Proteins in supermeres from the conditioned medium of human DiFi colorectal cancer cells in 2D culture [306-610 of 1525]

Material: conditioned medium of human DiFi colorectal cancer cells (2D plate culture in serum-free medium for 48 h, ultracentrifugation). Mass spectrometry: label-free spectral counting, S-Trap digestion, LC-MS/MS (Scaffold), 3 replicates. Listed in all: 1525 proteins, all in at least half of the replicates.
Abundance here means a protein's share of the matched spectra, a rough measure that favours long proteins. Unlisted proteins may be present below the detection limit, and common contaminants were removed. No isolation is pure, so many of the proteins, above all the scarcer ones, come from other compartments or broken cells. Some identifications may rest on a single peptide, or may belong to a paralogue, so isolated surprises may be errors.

gene	protein_id	abundance (ppm)	detected_in	annotated_in
WARS1	P23381	800	3/3	cytoplasm
HNRNPA1	P09651	800	3/3	nucleus and cytoplasm
APEH	P13798	790	3/3	cytoplasm
TXNDC5	Q8NBS9	790	3/3	endoplasmic reticulum
PRMT1	Q99873	790	3/3	nucleus and nucleoplasm
RPL10A	P62906	790	3/3	cytoplasm
H4C1	P62805	780	3/3	nucleus and chromosome
DLD	P09622	780	3/3	mitochondrion and nucleus
GAA	P10253	780	3/3	lysosome
MELTF	P08582	780	3/3	cell membrane
B4GAT1	O43505	780	3/3	Golgi
GLA	P06280	780	3/3	lysosome
CASK	O14936	770	3/3	nucleus and cytoplasm
FBP1	P09467	770	3/3	
ARPC2	O15144	770	3/3	cytoplasm and cytoskeleton
CAPZA1	P52907	770	3/3	cytoplasm and cytoskeleton
ANP32A	P39687	770	3/3	nucleus and cytoplasm
SMS	P52788	770	3/3	
UBA2	Q9UBT2	770	3/3	cytoplasm and nucleus
SMC1A	Q14683	770	3/3	nucleus and chromosome
CKAP5	Q14008	770	3/3	cytoplasm and cytoskeleton
DPP7	Q9UHL4	770	3/3	lysosome and cytoplasmic vesicle
DDR1	Q08345	760	3/3	cell membrane and secreted
BCAM	P50895	760	3/3	cell membrane
KPNA3	O00505	760	3/3	cytoplasm and nucleus
DSP	P15924	760	3/3	cell junction and desmosome
PRKCSH	P14314	760	3/3	endoplasmic reticulum
GLB1	P16278	760	3/3	lysosome and cytoplasm
STAG1	Q8WVM7	760	3/3	nucleus and chromosome
AARS1	P49588	750	3/3	cytoplasm and nucleus
HNRNPUL2	Q1KMD3	750	3/3	nucleus
LAP3	P28838	740	3/3	cytoplasm
GALNT2	Q10471	740	3/3	Golgi and secreted
PCNA	P12004	740	3/3	nucleus
EIF2S3	P41091	740	3/3	cytoplasm and cytosol
HNRNPU	Q00839	740	3/3	nucleus and chromosome
G6PD	P11413	740	3/3	cytoplasm and cytosol
HNRNPL	P14866	740	3/3	nucleus and nucleoplasm
COPE	O14579	730	3/3	cytoplasm and Golgi
AZGP1	P25311	730	3/3	secreted
RPIA	P49247	730	3/3	
TCN1	P20061	730	3/3	secreted
ACO1	P21399	730	3/3	cytoplasm and cytosol
SGSH	P51688	730	3/3	lysosome
MINPP1	Q9UNW1	730	3/3	endoplasmic reticulum and secreted
NAGLU	P54802	720	3/3	lysosome
RARS1	P54136	710	3/3	cytoplasm and cytosol
HARS1	P12081	710	3/3	cytoplasm
XPNPEP1	Q9NQW7	710	3/3	cytoplasm and cytosol
EML2	O95834	710	3/3	cytoplasm and cytoskeleton
ERO1A	Q96HE7	710	3/3	endoplasmic reticulum and Golgi
HNRNPF	P52597	710	3/3	nucleus and nucleoplasm
HNRNPA2B1	P22626	710	3/3	nucleus and nucleoplasm
SEC23A	Q15436	710	3/3	cytoplasmic vesicle and copii-coated vesicle membrane
KL	Q9UEF7	700	3/3	cell membrane and apical cell membrane
EEF1D	P29692	700	3/3	nucleus
COPA	P53621	700	3/3	cytoplasm and Golgi
KPNA4	O00629	700	3/3	cytoplasm and nucleus
LGALS3	P17931	700	3/3	cytoplasm and nucleus
SEMA4D	Q92854	700	3/3	cell membrane
NRDC	O43847	690	3/3	mitochondrion and cell projection
PGM2L1	Q6PCE3	690	3/3	cytoplasm and cytosol
SEPTIN2	Q15019	690	3/3	cytoplasm and cytoskeleton
SEMA4B	Q9NPR2	680	3/3	membrane
ARHGAP1	Q07960	680	3/3	cytoplasm
CTNNB1	P35222	680	3/3	cytoplasm and nucleus
GNPDA1	P46926	670	3/3	cytoplasm
PRSS22	Q9GZN4	670	3/3	secreted
PCDH19	Q8TAB3	670	3/3	cell membrane
ERP29	P30040	670	3/3	endoplasmic reticulum and melanosome
GDA	Q9Y2T3	670	3/3	
CTSZ	Q9UBR2	670	3/3	lysosome
GMPS	P49915	670	3/3	cytoplasm and cytosol
ESD	P10768	670	3/3	cytoplasm and cytoplasmic vesicle
NAP1L4	Q99733	670	3/3	nucleus and cytoplasm
HSPE1	P61604	670	3/3	mitochondrion
AP2A1	O95782	670	3/3	cell membrane and membrane
CTSB	P07858	670	3/3	lysosome and melanosome
FUCA2	Q9BTY2	670	3/3	secreted
NUDT21	O43809	670	3/3	nucleus and cytoplasm
API5	Q9BZZ5	670	3/3	nucleus and cytoplasm
AMACR	Q9UHK6	660	3/3	peroxisome and mitochondrion
HNRNPK	P61978	660	3/3	cytoplasm and nucleus
PDXK	O00764	660	3/3	cytoplasm and cytosol
RACK1	P63244	660	3/3	cell membrane and cytoplasm
EPHB2	P29323	660	3/3	cell membrane and cell projection
DSC2	Q02487	660	3/3	cell membrane and cell junction
VBP1	P61758	650	3/3	cytoplasm and nucleus
NUDT5	Q9UKK9	650	3/3	nucleus
NHLRC3	Q5JS37	640	3/3	secreted
MTAP	Q13126	640	3/3	cytoplasm and nucleus
FUCA1	P04066	640	3/3	lysosome
PPT1	P50897	640	3/3	lysosome and secreted
CAPRIN1	Q14444	640	3/3	cytoplasm and cytoplasmic ribonucleoprotein granule
DDAH1	O94760	640	3/3	
GFPT1	Q06210	640	3/3	
PPP1CA	P62136	640	3/3	cytoplasm and nucleus
TPM1	P09493	640	3/3	cytoplasm and cytoskeleton
DDX1	Q92499	640	3/3	nucleus and cytoplasm
FH	P07954	630	3/3	mitochondrion and cytoplasm
SART3	Q15020	630	3/3	nucleus and nucleoplasm
SLC39A10	Q9ULF5	630	3/3	cell membrane and apical cell membrane
GBA1	P04062	630	3/3	lysosome
RPA1	P27694	630	3/3	nucleus and pml body
ECH1	Q13011	630	3/3	mitochondrion and peroxisome
DPP9	Q86TI2	630	3/3	cytoplasm and cytosol
ETF1	P62495	620	3/3	cytoplasm
CARS1	P49589	620	3/3	cytoplasm
GNS	P15586	620	3/3	lysosome
DRG1	Q9Y295	620	3/3	nucleus and cytoplasm
SF3A3	Q12874	620	3/3	nucleus
COPB1	P53618	610	3/3	cytoplasm and Golgi
PPP5C	P53041	610	3/3	nucleus and cytoplasm
DHX15	O43143	610	3/3	nucleus and nucleolus
KLK6	Q92876	610	3/3	secreted and nucleus
DSTN	P60981	610	3/3	
CTSV	O60911	610	3/3	lysosome
ACTR2	P61160	610	3/3	cytoplasm and cytoskeleton
PPIB	P23284	610	3/3	virion and endoplasmic reticulum
TNPO3	Q9Y5L0	610	3/3	nucleus and cytoplasm
PRDX6	P30041	610	3/3	cytoplasm and lysosome
SOD1	P00441	600	3/3	cytoplasm and nucleus
CUL1	Q13616	600	3/3	
DPEP1	P16444	600	3/3	apical cell membrane and cell projection
GLOD4	Q9HC38	600	3/3	mitochondrion
HDGF	P51858	590	3/3	nucleus and cytoplasm
OTUB1	Q96FW1	590	3/3	cytoplasm
EIF6	P56537	590	3/3	cytoplasm and nucleus
SEPTIN11	Q9NVA2	590	3/3	cytoplasm and cytoskeleton
LFNG	Q8NES3	580	3/3	Golgi
HEPH	Q9BQS7	580	3/3	basolateral cell membrane
CEACAM5	P06731	580	3/3	cell membrane and apical cell membrane
C1QBP	Q07021	580	3/3	mitochondrion and nucleus
VPS26A	O75436	580	3/3	cytoplasm and endosome membrane
HMGB2	P26583	580	3/3	nucleus and chromosome
NCBP1	Q09161	580	3/3	nucleus and cytoplasm
RRM1	P23921	580	3/3	cytoplasm
PARP1	P09874	580	3/3	chromosome and nucleus
NAE1	Q13564	580	3/3	cell membrane
SUPT16H	Q9Y5B9	580	3/3	nucleus and chromosome
FRAS1	Q86XX4	570	3/3	cell membrane
PTK7	Q13308	570	3/3	membrane and cell junction
CHID1	Q9BWS9	570	3/3	secreted and lysosome
EIF4G1	Q04637	570	3/3	cytoplasm and nucleus
SEC23B	Q15437	570	3/3	cytoplasmic vesicle and copii-coated vesicle membrane
KRT20	P35900	560	3/3	cytoplasm
JUP	P14923	560	3/3	cell junction and adherens junction
USP5	P45974	560	3/3	cytoplasm and stress granule
ADSS2	P30520	560	3/3	cytoplasm and mitochondrion
GSPT1	P15170	560	3/3	
ARSA	P15289	550	3/3	endoplasmic reticulum and lysosome
LAMC1	P11047	550	3/3	secreted and extracellular space
SEC24C	P53992	550	3/3	cytoplasmic vesicle and copii-coated vesicle membrane
ATP6AP2	O75787	550	3/3	endoplasmic reticulum and lysosome
RNASET2	O00584	550	3/3	secreted and lysosome
MTHFD1	P11586	550	3/3	cytoplasm
SRSF1	Q07955	550	3/3	cytoplasm and nucleus
CEMIP	Q8WUJ3	550	3/3	nucleus and cytoplasm
PRDX3	P30048	550	3/3	mitochondrion and cytoplasm
ST6GAL1	P15907	550	3/3	Golgi and secreted
MCM6	Q14566	550	3/3	nucleus and chromosome
EIF2S1	P05198	550	3/3	cytoplasm and stress granule
ACAT2	Q9BWD1	550	3/3	cytoplasm and cytosol
CSTF3	Q12996	550	3/3	nucleus
DDX39A	O00148	550	3/3	nucleus and cytoplasm
PTPA	Q15257	550	3/3	cytoplasm and nucleus
LTBP4	Q8N2S1	540	3/3	secreted and extracellular space
PAM	P19021	540	3/3	cytoplasmic vesicle and secretory vesicle membrane
DCPS	Q96C86	540	3/3	cytoplasm and nucleus
SERPINH1	P50454	540	3/3	endoplasmic reticulum
DDX42	Q86XP3	540	3/3	cytoplasm and nucleus
USP39	Q53GS9	540	3/3	nucleus
SSRP1	Q08945	540	3/3	nucleus and nucleolus
MAPK1	P28482	540	3/3	cytoplasm and cytoskeleton
TXN	P10599	540	3/3	nucleus and cytoplasm
CMPK1	P30085	530	3/3	nucleus and cytoplasm
CHD4	Q14839	530	3/3	nucleus and cytoplasm
CDC37	Q16543	530	3/3	cytoplasm
NRCAM	Q92823	530	3/3	cell membrane and cell projection
CAPNS1	P04632	520	3/3	cytoplasm and cell membrane
KDM1A	O60341	520	3/3	nucleus and chromosome
ASL	P04424	520	3/3	
LMNB2	Q03252	520	3/3	nucleus
SNRPD1	P62314	520	3/3	cytoplasm and cytosol
SEPTIN7	Q16181	520	3/3	cytoplasm and chromosome
GART	P22102	520	3/3	
CBR1	P16152	520	3/3	cytoplasm
HCFC1	P51610	520	3/3	cytoplasm and nucleus
HMGCS1	Q01581	510	3/3	cytoplasm
COPG1	Q9Y678	510	3/3	cytoplasm and Golgi
CACYBP	Q9HB71	510	3/3	nucleus and cytoplasm
PAFAH1B3	Q15102	510	3/3	cytoplasm
THOP1	P52888	510	3/3	cytoplasm
TSN	Q15631	510	3/3	cytoplasm and nucleus
ACTL6A	O96019	510	3/3	nucleus
FABP5	Q01469	500	3/3	cytoplasm and nucleus
CRYL1	Q9Y2S2	500	3/3	cytoplasm
ARPC4	P59998	500	3/3	cytoplasm and cytoskeleton
H2AC11	P0C0S8	500	3/3	nucleus and chromosome
GSTO1	P78417	500	3/3	cytoplasm and cytosol
MDK	P21741	500	3/3	secreted
ARHGDIA	P52565	500	3/3	cytoplasm
UGGT1	Q9NYU2	500	3/3	endoplasmic reticulum
ATRN	O75882	490	3/3	cell membrane and secreted
ACTBL2	Q562R1	490	2/3	cytoplasm and cytoskeleton
MYL6	P60660	490	3/3	
PLBD2	Q8NHP8	490	3/3	lysosome
GALNS	P34059	490	3/3	lysosome
PRPF19	Q9UMS4	490	3/3	nucleus and nucleoplasm
PFAS	O15067	490	3/3	cytoplasm
NPLOC4	Q8TAT6	490	3/3	cytoplasm and cytosol
AP2A2	O94973	490	3/3	cell membrane and membrane
RAN	P62826	490	3/3	nucleus and cytoplasm
H3C15	Q71DI3	490	3/3	nucleus and chromosome
PABPC4	Q13310	480	2/3	cytoplasm
ASS1	P00966	480	3/3	cytoplasm and cytosol
LDLR	P01130	480	3/3	cell membrane and membrane
EIF2A	Q9BY44	480	3/3	
TBL1XR1	Q9BZK7	480	3/3	nucleus
PTPN11	Q06124	480	3/3	cytoplasm and nucleus
PPM1G	O15355	480	3/3	cytoplasm and membrane
EIF3L	Q9Y262	480	3/3	cytoplasm
EIF5A	P63241	480	3/3	cytoplasm and nucleus
AP1M2	Q9Y6Q5	480	3/3	Golgi and cytoplasmic vesicle
RRM2	P31350	480	3/3	cytoplasm and nucleus
PCBP2	Q15366	480	3/3	nucleus and cytoplasm
CS	O75390	480	3/3	mitochondrion
EIF5B	O60841	480	3/3	cytoplasm
SEPTIN9	Q9UHD8	480	3/3	cytoplasm and cytoskeleton
GALNT12	Q8IXK2	480	3/3	Golgi
CYRIB	Q9NUQ9	470	3/3	membrane and mitochondrion
EIF4A1	P60842	470	3/3	cytoplasm and perinuclear region
SLC3A2	P08195	460	3/3	apical cell membrane and cell membrane
ANP32B	Q92688	460	3/3	nucleus and cytoplasm
SUB1	P53999	460	3/3	nucleus
SEMA4G	Q9NTN9	460	3/3	cell membrane
DNASE1	P24855	460	3/3	secreted and zymogen granule
PRDX4	Q13162	460	3/3	cytoplasm and endoplasmic reticulum
HNRNPAB	Q99729	460	3/3	nucleus and cytoplasm
VARS1	P26640	450	3/3	
CUL4A	Q13619	450	3/3	
LGALS3BP	Q08380	450	3/3	secreted and extracellular space
SIAE	Q9HAT2	450	3/3	lysosome and cytoplasm
SEMA5A	Q13591	450	3/3	membrane
TOR1B	O14657	450	3/3	endoplasmic reticulum and nucleus
HPRT1	P00492	450	3/3	cytoplasm
ADSL	P30566	450	3/3	
NPEPL1	Q8NDH3	450	3/3	
PRKAR2A	P13861	450	3/3	cytoplasm and cell membrane
QSOX2	Q6ZRP7	450	3/3	membrane and secreted
ALDH9A1	P49189	450	3/3	cytoplasm and cytosol
UROD	P06132	440	3/3	cytoplasm and cytosol
ADH5	P11766	440	3/3	cytoplasm
NIT2	Q9NQR4	440	3/3	cytoplasm
EIF3M	Q7L2H7	430	3/3	cytoplasm
ALCAM	Q13740	430	3/3	cell membrane and cell projection
HSPBP1	Q9NZL4	430	3/3	
PGM3	O95394	430	3/3	
AK2	P54819	430	3/3	mitochondrion
UBE2L3	P68036	430	3/3	nucleus and cytoplasm
GALNT4	Q8N4A0	430	3/3	Golgi
POR	P16435	430	3/3	endoplasmic reticulum
COL17A1	Q9UMD9	420	3/3	cell junction and hemidesmosome
IGFBP4	P22692	420	3/3	secreted
CUL4B	Q13620	420	3/3	cytoplasm and nucleus
STRBP	Q96SI9	420	3/3	cytoplasm
ADAM10	O14672	420	3/3	cell membrane and Golgi
NUDC	Q9Y266	420	3/3	cytoplasm and cytoskeleton
RANGAP1	P46060	420	3/3	cytoplasm and nucleus
DDC	P20711	420	3/3	
TPT1	P13693	420	3/3	cytoplasm
GCNT1	Q02742	420	3/3	Golgi
CUL2	Q13617	420	3/3	nucleus
NPC2	P61916	420	3/3	secreted and endoplasmic reticulum
GGCT	O75223	420	3/3	
DDX17	Q92841	410	3/3	nucleus and nucleolus
CPSF6	Q16630	410	3/3	nucleus and nucleoplasm
SEMA3C	Q99985	400	3/3	secreted
YBX1	P67809	400	3/3	cytoplasm and nucleus
PPP1R7	Q15435	400	3/3	nucleus
GALM	Q96C23	400	3/3	cytoplasm
RO60	P10155	400	3/3	cytoplasm
EPCAM	P16422	400	3/3	lateral cell membrane and cell junction
EIF4A2	Q14240	400	3/3	
ACLY	P53396	400	3/3	cytoplasm and cytosol
NAXE	Q8NCW5	400	3/3	mitochondrion and secreted
SFPQ	P23246	400	3/3	nucleus and cytoplasm
STC2	O76061	400	3/3	secreted
CARM1	Q86X55	400	3/3	nucleus and cytoplasm
GPC1	P35052	390	3/3	cell membrane and endosome
B4GALT1	P15291	390	3/3	Golgi and cell membrane
EEF1B2	P24534	390	3/3	
CALU	O43852	390	3/3	endoplasmic reticulum and Golgi
NOLC1	Q14978	390	3/3	nucleus and nucleolus
CD46	P15529	390	3/3	cytoplasmic vesicle and secretory vesicle
SOD3	P08294	390	3/3	secreted and extracellular space
MAT2A	P31153	390	3/3	
RPS12	P25398	390	3/3	cytoplasm and nucleus
GRHPR	Q9UBQ7	390	3/3	
KPNA1	P52294	390	3/3	cytoplasm and nucleus
PNPO	Q9NVS9	390	3/3	
UBE2N	P61088	390	3/3	nucleus and cytoplasm
U2AF2	P26368	390	3/3	nucleus
NEU1	Q99519	380	3/3	lysosome and cell membrane
MYL12A	P19105	370	3/3	